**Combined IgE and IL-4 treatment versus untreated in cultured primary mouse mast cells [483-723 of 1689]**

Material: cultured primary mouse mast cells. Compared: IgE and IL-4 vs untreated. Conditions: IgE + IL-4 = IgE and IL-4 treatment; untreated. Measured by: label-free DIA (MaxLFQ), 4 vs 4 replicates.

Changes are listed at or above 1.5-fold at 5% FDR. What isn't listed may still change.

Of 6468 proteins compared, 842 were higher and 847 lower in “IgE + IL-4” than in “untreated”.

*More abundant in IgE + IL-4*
Sulfate transporter (Slc26a2) | 2.2x, 4/4 agree
Aldo-keto reductase a (Akr1c12) | 2.1x, 4/4 agree
Proton-coupled zinc antiporter SLC30A1 (Slc30a1) | 2.1x, 4/4 agree
Intercellular adhesion molecule 1 (Icam1) | 2.1x, 4/4 agree
U6 snRNA (guanine-N(2))-methyltransferase THUMPD2 (Thumpd2) | 2.1x, 4/4 agree
Aurora kinase B (Aurkb) | 2.1x, 2/2 agree
Serglycin (Srgn) | 2.1x, 4/4 agree
Elongation factor 1-beta (Eef1b) | 2.1x, 4/4 agree
Tumor protein p53-inducible protein 13 (Tp53i13) | 2.1x, 4/4 agree
HSPB1-associated protein 1 (Hspbap1) | 2.1x, 2/2 agree
Prolyl-tRNA synthetase associated domain-containing protein 1 (Prorsd1) | 2.1x, 4/4 agree
Selenoprotein W (Selenow) | 2.1x, 2/2 agree
Ectonucleotide pyrophosphatase/phosphodiesterase family member 5 (Enpp5) | 2.1x, 4/4 agree
Protein kinase C theta type (Prkcq) | 2.1x, 4/4 agree
GTPase HRas (Hras) | 2.1x, 4/4 agree
UBX domain-containing protein 2A (Ubxn2a) | 2.1x, 4/4 agree
Homer protein homolog 2 (Homer2) | 2.1x, 4/4 agree
Golgi apparatus membrane protein TVP23 homolog B (Tvp23b) | 2.1x, 4/4 agree
Extracellular matrix protein 1 (Ecm1) | 2.1x, 4/4 agree
Single Ig IL-1-related receptor (Sigirr) | 2.1x, 4/4 agree
Probable G-protein coupled receptor 141 (Gpr141) | 2.1x, 4/4 agree
TGF-beta receptor type-1 (Tgfbr1) | 2.1x, 4/4 agree
Arylsulfatase B (Arsb) | 2.1x, 4/4 agree
Gamma-aminobutyric acid receptor-associated protein-like 2 (Gabarapl2) | 2.1x, 4/4 agree
Large ribosomal subunit protein eL24 (Rpl24) | 2.1x, 4/4 agree
Protein canopy homolog 4 (Cnpy4) | 2.1x, 4/4 agree
Biogenesis of lysosome-related organelles complex 1 subunit 4 (Bloc1s4) | 2.1x, 4/4 agree
Disintegrin and metalloproteinase domain-containing protein 10 (Adam10) | 2.1x, 4/4 agree
Ceramide glucosyltransferase (Ugcg) | 2.1x, 4/4 agree
High affinity copper uptake protein 1 (Slc31a1) | 2.1x, 4/4 agree
Early activation antigen CD69 (Cd69) | 2.1x, 4/4 agree
SLAM family member 5 (Cd84) | 2.1x, 4/4 agree
Cell adhesion molecule 3 (Cadm3) | 2.1x, 4/4 agree
Clathrin light chain A (Clta) | 2.1x, 4/4 agree
Costars family protein ABRACL (Abracl) | 2.1x, 4/4 agree
Ensconsin (Map7) | 2.1x, 4/4 agree
Transmembrane protein C16orf54 homolog (Q8C708) | 2.1x, 4/4 agree
P2X purinoceptor 1 (P2rx1) | 2.1x, 4/4 agree
Outer kinetochore KNL1 complex subunit KNL1 (Knl1) | 2.1x, 4/4 agree
Thiosulfate sulfurtransferase/rhodanese-like domain-containing protein 3 (Tstd3) | 2x, 4/4 agree
Platelet glycoprotein Ib alpha chain (Gp1ba) | 2x, 4/4 agree
Peptidyl-prolyl cis-trans isomerase FKBP7 (Fkbp7) | 2x, 4/4 agree
Iron-responsive element-binding protein 2 (Ireb2) | 2x, 4/4 agree
InaF motif-containing 2 (Inafm2) | 2x, 4/4 agree
Dynactin subunit 5 (Dctn5) | 2x, 4/4 agree
Protein YIPF6 (Yipf6) | 2x, 4/4 agree
Translocon-associated protein subunit alpha (Ssr1) | 2x, 4/4 agree
Phospholipid-transporting ATPase IA (Atp8a1) | 2x, 4/4 agree
Interleukin-4 receptor subunit alpha (Il4r) | 2x, 4/4 agree
Coiled-coil-helix-coiled-coil-helix domain-containing protein 2 (Chchd2) | 2x, 4/4 agree
Transmembrane protein 106A (Tmem106a) | 2x, 4/4 agree
N-acetylglucosamine-6-sulfatase (Gns) | 2x, 4/4 agree
Neural cell adhesion molecule L1 (L1cam) | 2x, 4/4 agree
Interleukin-27 receptor subunit alpha (Il27ra) | 2x, 4/4 agree
BAG family molecular chaperone regulator 2 (Bag2) | 2x, 4/4 agree
Prostaglandin G/H synthase 1 (Ptgs1) | 2x, 4/4 agree
Pre-B-cell leukemia transcription factor-interacting protein 1 (Pbxip1) | 2x, 4/4 agree
Glutaredoxin-1 (Glrx) | 2x, 4/4 agree
Transmembrane protein 248 (Tmem248) | 2x, 4/4 agree
Class II histocompatibility antigen, M beta 1 chain (H2-DMb1) | 2x, 4/4 agree
Adaptin ear-binding coat-associated protein 2 (Necap2) | 2x, 4/4 agree
Solute carrier family 35 member F6 (Slc35f6) | 2x, 4/4 agree
All-trans retinoic acid-induced differentiation factor (Atraid) | 2x, 4/4 agree
FERM domain-containing protein 4A (Frmd4a) | 2x, 4/4 agree
Gamma-secretase subunit APH-1A (Aph1a) | 2x, 4/4 agree
Histocompatibility 2, T region locus 24 (H2-T24) | 2x, 4/4 agree
NPC intracellular cholesterol transporter 2 (Npc2) | 2x, 4/4 agree
1-phosphatidylinositol 4,5-bisphosphate phosphodiesterase beta-1 (Plcb1) | 2x, 3/3 agree
Low affinity immunoglobulin gamma Fc region receptor III (Fcgr3) | 2x, 4/4 agree
Peptidyl-prolyl cis-trans isomerase FKBP2 (Fkbp2) | 2x, 4/4 agree
45 kDa calcium-binding protein (Sdf4) | 2x, 4/4 agree
Cytochrome b-c1 complex subunit 7 (Uqcrb) | 2x, 4/4 agree
2'-5'-oligoadenylate synthase 1A (Oas1a) | 2x, 4/4 agree
Endoplasmic reticulum chaperone BiP (Hspa5) | 2x, 4/4 agree
CUE domain-containing protein 1 (Cuedc1) | 2x, 4/4 agree
E3 ubiquitin-protein ligase RNF130 (Rnf130) | 2x, 4/4 agree
Calumenin (Calu) | 2x, 4/4 agree
Fc receptor, IgG, low affinity IIb (Fcgr2b) | 2x, 4/4 agree
Adenylate cyclase type 7 (Adcy7) | 2x, 4/4 agree
Solute carrier family 2, facilitated glucose transporter member 3 (Slc2a3) | 2x, 4/4 agree
Complement C4-B (C4b) | 2x, 4/4 agree
RIKEN cDNA A930007A09 gene (A930007A09Rik) | 2x, 4/4 agree
Malignant T-cell-amplified sequence 1 (Mcts1) | 2x, 4/4 agree
Serine/arginine-rich splicing factor 1 (Srsf1) | 2x, 4/4 agree
DDB1- and CUL4-associated factor 5 (Dcaf5) | 2x, 4/4 agree
Ceramide kinase (Cerk) | 2x, 4/4 agree
Protein FAM110C (Fam110c) | 1.9x, 4/4 agree
Monocarboxylate transporter 4 (Slc16a3) | 1.9x, 4/4 agree
N-acylethanolamine-hydrolyzing acid amidase (Naaa) | 1.9x, 4/4 agree
SREBP regulating gene protein (Spring1) | 1.9x, 4/4 agree
V-type proton ATPase subunit G 1 (Atp6v1g1) | 1.9x, 4/4 agree
Serine/arginine-rich splicing factor 7 (Srsf7) | 1.9x, 4/4 agree
BUD13 homolog (Bud13) | 1.9x, 4/4 agree
Bone morphogenetic protein receptor type-2 (Bmpr2) | 1.9x, 4/4 agree
Enhancer of rudimentary homolog (Erh) | 1.9x, 4/4 agree
Mas-related G-protein coupled receptor member B2 (Mrgprb2) | 1.9x, 3/3 agree
Thioredoxin domain-containing protein 15 (Txndc15) | 1.9x, 4/4 agree
Complement decay-accelerating factor, GPI-anchored (Cd55) | 1.9x, 4/4 agree
Mineralization regulator ANKH (Ankh) | 1.9x, 4/4 agree
Sorting nexin-11 (Snx11) | 1.9x, 4/4 agree
Intraflagellar transport protein 20 homolog (Ift20) | 1.9x, 2/2 agree
Iduronate 2-sulfatase (Ids) | 1.9x, 4/4 agree
CREB-regulated transcription coactivator 3 (Crtc3) | 1.9x, 4/4 agree
Adhesion G protein-coupled receptor L1 (Adgrl1) | 1.9x, 4/4 agree
AP1AR (Ap1ar) | 1.9x, 4/4 agree
Calreticulin (Calr) | 1.9x, 4/4 agree
Methionine-R-sulfoxide reductase B2, mitochondrial (Msrb2) | 1.9x, 4/4 agree
Amino acid transporter heavy chain SLC3A2 (Slc3a2) | 1.9x, 4/4 agree
Natural killer cell receptor 2B4 (Cd244) | 1.9x, 4/4 agree
Glucosidase 2 subunit beta (Prkcsh) | 1.9x, 4/4 agree
Battenin (Cln3) | 1.9x, 4/4 agree
Microtubule-associated serine/threonine-protein kinase 2 (Mast2) | 1.9x, 4/4 agree
Thioredoxin domain-containing protein 12 (Txndc12) | 1.9x, 4/4 agree
Lysosome-associated membrane glycoprotein 2 (Lamp2) | 1.9x, 4/4 agree
Sulfhydryl oxidase 1 (Qsox1) | 1.9x, 4/4 agree
Ras association (RalGDS/AF-6) and pleckstrin homology domains 1 (Raph1) | 1.9x, 4/4 agree
Ras GTPase-activating protein 2 (Rasa2) | 1.9x, 4/4 agree
Sorting nexin-3 (Snx3) | 1.9x, 4/4 agree
Signal recognition particle 19 kDa protein (Srp19) | 1.9x, 4/4 agree
Nectin-1 (Nectin1) | 1.9x, 4/4 agree

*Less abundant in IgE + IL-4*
Protein SFI1 homolog (Sfi1) | 2x, 2/2 agree
E3 ubiquitin-protein ligase listerin (Ltn1) | 2x, 4/4 agree
ATP-dependent RNA helicase homolog DQX1 (Dqx1) | 2x, 4/4 agree
Metastasis-associated protein MTA3 (Mta3) | 2x, 4/4 agree
NLR family member X1 (Nlrx1) | 2x, 3/3 agree
Protein O-GlcNAcase (Oga) | 2x, 4/4 agree
GTP-binding protein (Ifi47) | 2x, 4/4 agree
Integrator complex assembly factor WDR73 (Wdr73) | 2x, 4/4 agree
E3 ubiquitin-protein transferase MAEA (Maea) | 2x, 4/4 agree
Interferon-induced very large GTPase 1 (Gvin1) | 2x, 4/4 agree
DNA replication licensing factor MCM6 (Mcm6) | 2x, 4/4 agree
Geminin (Gmnn) | 2x, 4/4 agree
Mitotic spindle assembly checkpoint protein MAD1 (Mad1l1) | 2x, 4/4 agree
F-box-like/WD repeat-containing protein TBL1XR1 (Tbl1xr1) | 2x, 4/4 agree
Zinc finger protein-like 1 (Zfpl1) | 2x, 4/4 agree
Lysine-specific demethylase 2A (Kdm2a) | 2x, 4/4 agree
Metaxin-2 (Mtx2) | 2x, 4/4 agree
Spatacsin (Spg11) | 2x, 4/4 agree
Protein MMS22-like (Mms22l) | 2x, 3/3 agree
RNA-binding protein 25 (Rbm25) | 2x, 4/4 agree
Mediator of RNA polymerase II transcription subunit 24 (Med24) | 2x, 4/4 agree
PWWP domain-containing DNA repair factor 3A (Pwwp3a) | 2x, 4/4 agree
Poly [ADP-ribose] polymerase 2 (Parp2) | 2x, 4/4 agree
AT-rich interactive domain-containing protein 3A (Arid3a) | 2x, 4/4 agree
WD repeat-containing protein 18 (Wdr18) | 2x, 4/4 agree
DNA polymerase alpha subunit B (Pola2) | 2x, 4/4 agree
Tropomyosin alpha-4 chain (Tpm4) | 2x, 4/4 agree
Transcriptional regulator ERG (Erg) | 2x, 4/4 agree
Kinesin-like protein KIF11 (Kif11) | 2x, 4/4 agree
TBC domain-containing protein kinase-like protein (Tbck) | 2x, 2/2 agree
Peroxisomal N(1)-acetyl-spermine/spermidine oxidase (Paox) | 2x, 4/4 agree
Activating molecule in BECN1-regulated autophagy protein 1 (Ambra1) | 2x, 4/4 agree
Something about silencing protein 10 (Utp3) | 2x, 2/2 agree
RRP12-like protein (Rrp12) | 2x, 4/4 agree
General transcription factor 3C polypeptide 1 (Gtf3c1) | 2x, 4/4 agree
Mitogen-activated protein kinase kinase kinase 5 (Map3k5) | 2x, 4/4 agree
U5 small nuclear ribonucleoprotein 200 kDa helicase (Snrnp200) | 2x, 4/4 agree
Protein SAAL1 (Saal1) | 2x, 4/4 agree
Probable cysteine--tRNA ligase, mitochondrial (Cars2) | 2x, 3/3 agree
Protein transport protein Sec24A (Sec24a) | 2x, 4/4 agree
PH-interacting protein (Phip) | 2x, 4/4 agree
Transmembrane 6 superfamily member 1 (Tm6sf1) | 2x, 4/4 agree
HEAT repeat-containing protein 5B (Heatr5b) | 2x, 4/4 agree
Pre-mRNA-processing factor 19 (Prpf19) | 2x, 4/4 agree
Lymphokine-activated killer T-cell-originated protein kinase (Pbk) | 2x, 4/4 agree
Large ribosomal subunit protein uL4m (Mrpl4) | 2x, 4/4 agree
Activity-dependent neuroprotector homeobox protein (Adnp) | 2x, 4/4 agree
Aladin (Aaas) | 2x, 4/4 agree
mRNA (2'-O-methyladenosine-N(6)-)-methyltransferase (Pcif1) | 2x, 4/4 agree
ATPase family AAA domain-containing protein 5 (Atad5) | 2x, 3/3 agree
CCR4-NOT transcription complex subunit 1 (Cnot1) | 2x, 4/4 agree
Nesprin-2 (Syne2) | 2x, 4/4 agree
Integrin alpha-6 (Itga6) | 2x, 4/4 agree
Heat shock protein 75 kDa, mitochondrial (Trap1) | 2x, 4/4 agree
Bromodomain PHD finger transcription factor (Bptf) | 2x, 4/4 agree
Nuclear valosin-containing protein-like (Nvl) | 2x, 4/4 agree
PAS domain-containing serine/threonine-protein kinase (Pask) | 2x, 3/3 agree
Small ribosomal subunit protein mS27 (Mrps27) | 1.9x, 4/4 agree
Cleavage and polyadenylation specificity factor subunit 6 (Cpsf6) | 1.9x, 4/4 agree
Non-structural maintenance of chromosomes element 1 homolog (Nsmce1) | 1.9x, 3/3 agree
Tyrosine-protein kinase BAZ1B (Baz1b) | 1.9x, 4/4 agree
Cyclin-dependent kinase 19 (Cdk19) | 1.9x, 4/4 agree
Parafibromin (Cdc73) | 1.9x, 4/4 agree
BTB/POZ domain-containing protein 1 (Btbd1) | 1.9x, 2/2 agree
Chromodomain-helicase-DNA-binding protein 4 (Chd4) | 1.9x, 4/4 agree
Ribosome production factor 2 homolog (Rpf2) | 1.9x, 4/4 agree
Alanine--tRNA ligase, mitochondrial (Aars2) | 1.9x, 4/4 agree
Abasic site processing protein HMCES (Hmces) | 1.9x, 4/4 agree
Dihydroxyacetone phosphate acyltransferase (Gnpat) | 1.9x, 3/3 agree
DNA replication licensing factor MCM4 (Mcm4) | 1.9x, 4/4 agree
Nuclear receptor coactivator 5 (Ncoa5) | 1.9x, 4/4 agree
Large ribosomal subunit protein mL66 (Mrps18a) | 1.9x, 4/4 agree
Pentatricopeptide repeat-containing protein 1, mitochondrial (Ptcd1) | 1.9x, 4/4 agree
Huntingtin-interacting protein 1-related protein (Hip1r) | 1.9x, 4/4 agree
SWI/SNF-related matrix-associated actin-dependent regulator of chromatin subfamily A member 5 (Smarca5) | 1.9x, 4/4 agree
E3 ubiquitin-protein ligase AMFR (Amfr) | 1.9x, 4/4 agree
V-set and immunoglobulin domain-containing protein 10-like (Vsig10l) | 1.9x, 4/4 agree
Histone deacetylase 1 (Hdac1) | 1.9x, 4/4 agree
CCR4-NOT transcription complex subunit 8 (Cnot8) | 1.9x, 4/4 agree
Hypermethylated in cancer 1 protein (Hic1) | 1.9x, 4/4 agree
Pyruvate carboxylase, mitochondrial (Pc) | 1.9x, 4/4 agree
RNA-binding protein 12B-B (Rbm12b2) | 1.9x, 4/4 agree
GTP-binding protein 2 (Gtpbp2) | 1.9x, 3/3 agree
Nucleoporin NUP188 (Nup188) | 1.9x, 4/4 agree
Exosome RNA helicase MTR4 (Mtrex) | 1.9x, 4/4 agree
SWI/SNF complex subunit SMARCC1 (Smarcc1) | 1.9x, 4/4 agree
Splicing factor 3B subunit 6 (Sf3b6) | 1.9x, 4/4 agree
Ephrin-B2 (Efnb2) | 1.9x, 4/4 agree
MSL complex subunit 3 (Msl3) | 1.9x, 4/4 agree
RuvB-like 2 (Ruvbl2) | 1.9x, 4/4 agree
Phospholipase A and acyltransferase 3 (Plaat3) | 1.9x, 4/4 agree
Condensin-2 complex subunit H2 (Ncaph2) | 1.9x, 4/4 agree
Nuclear pore complex protein Nup133 (Nup133) | 1.9x, 4/4 agree
Serine/threonine-protein kinase 17B (Stk17b) | 1.9x, 4/4 agree
Metaxin-1 (Mtx1) | 1.9x, 4/4 agree
Splicing factor 3B subunit 1 (Sf3b1) | 1.9x, 4/4 agree
Homeobox-containing protein 1 (Hmbox1) | 1.9x, 4/4 agree
Zinc finger protein 513 (Znf513) | 1.9x, 4/4 agree
Alpha-aminoadipic semialdehyde dehydrogenase (Aldh7a1) | 1.9x, 2/2 agree
Serine/threonine-protein phosphatase 6 regulatory ankyrin repeat subunit B (Ankrd44) | 1.9x, 4/4 agree
Terminal nucleotidyltransferase 4B (Tent4b) | 1.9x, 4/4 agree
MORF4 family-associated protein 1 (Mrfap1) | 1.9x, 4/4 agree
Non-structural maintenance of chromosomes element 3 homolog (Nsmce3) | 1.9x, 4/4 agree
Zinc finger protein 865 (Znf865) | 1.9x, 4/4 agree
ATPase WRNIP1 (Wrnip1) | 1.9x, 4/4 agree
tRNA-splicing endonuclease subunit Sen34 (Tsen34) | 1.9x, 2/2 agree
PH and SEC7 domain-containing protein 4 (Psd4) | 1.9x, 4/4 agree
Sodium channel modifier 1 (Scnm1) | 1.9x, 4/4 agree
E3 ubiquitin-protein ligase TRIM41 (Trim41) | 1.9x, 4/4 agree
Leucine-rich PPR motif-containing protein, mitochondrial (Lrpprc) | 1.9x, 4/4 agree
Large ribosomal subunit protein uL30-like 1 (Rpl7l1) | 1.9x, 4/4 agree
Poly(A)-specific ribonuclease PARN (Parn) | 1.9x, 4/4 agree
Lysine-specific histone demethylase 1A (Kdm1a) | 1.9x, 4/4 agree
Sister chromatid cohesion protein PDS5 homolog B (Pds5b) | 1.9x, 4/4 agree
Paired amphipathic helix protein Sin3a (Sin3a) | 1.9x, 4/4 agree
Nuclear pore complex protein Nup160 (Nup160) | 1.9x, 3/3 agree
Exportin-7 (Xpo7) | 1.9x, 4/4 agree
Chromosome-associated kinesin KIF4 (Kif4) | 1.9x, 4/4 agree
Rho GTPase-activating protein 11A (Arhgap11a) | 1.9x, 3/3 agree
Ribosomal RNA-processing protein 8 (Rrp8) | 1.9x, 4/4 agree
Histone-lysine N-methyltransferase SETDB1 (Setdb1) | 1.9x, 4/4 agree